## Protein translation factor SUI1 homolog, putative (Tc00.1047053508515.20) in Trypanosoma cruzi

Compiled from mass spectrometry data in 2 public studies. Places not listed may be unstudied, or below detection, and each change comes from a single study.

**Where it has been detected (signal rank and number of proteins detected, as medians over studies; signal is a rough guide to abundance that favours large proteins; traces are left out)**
* cultured cells  rank 550 of 1900 (1 study)
* cultured cells  rank 670 of 1900 (1 study)
* epimastigotes  rank 1700 of 7500 (1 study)
* amastigotes  rank 1400 of 4700 (1 study)